**Reep2 (Receptor expression-enhancing protein) in Rattus norvegicus**

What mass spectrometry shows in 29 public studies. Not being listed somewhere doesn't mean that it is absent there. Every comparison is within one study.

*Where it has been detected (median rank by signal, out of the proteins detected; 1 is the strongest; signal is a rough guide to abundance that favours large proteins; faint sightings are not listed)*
• nucleus accumbens  no. 1300 of 5900 (2 studies, 770 to 1800)
• blood  no. 700 of 1400 (1 study)
• trigeminal ganglion  no. 1900 of 4800 (1 study)
• hippocampus  no. 1900 of 4600 (8 studies, middle half 1500 to 2100)
• brain  no. 1600 of 3300 (3 studies, 1400 to 1700)
• cerebral cortex  no. 1900 of 3900 (1 study)
• frontal cortex  no. 2300 of 5800 (2 studies, 1600 to 3100)
• cerebellum molecular layer  no. 2400 of 5100 (1 study)
• medial prefrontal cortex  no. 2300 of 4500 (1 study)
• spinal cord  no. 2900 of 6700 (2 studies, 960 to 4800)
• cortical neurons  no. 2400 of 4700 (1 study)
• neocortex  no. 2000 of 3300 (1 study)
• cerebellar white matter  no. 2600 of 4900 (1 study)
• medial amygdala  no. 2600 of 4500 (1 study)
• cultured neuronal cells  no. 3500 of 6300 (1 study)
• testis  no. 3800 of 5600 (1 study)
• neurointermediate lobe of pituitary  no. 4400 of 7000 (1 study)
• INS-1E cells  no. 6900 of 10000 (1 study)

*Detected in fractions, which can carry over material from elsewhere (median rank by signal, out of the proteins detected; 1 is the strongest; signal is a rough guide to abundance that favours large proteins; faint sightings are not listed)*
• brain, synaptic vesicles  no. 610 of 3200 (1 study)
• hippocampus, synaptoneurosomes  no. 1000 of 3800 (1 study)

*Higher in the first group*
• membrane-enriched fraction of rat L6 myoblast cell line differentiated into myotubes | 7-day myotubes vs undifferentiated myoblasts | 1.6× (n=3)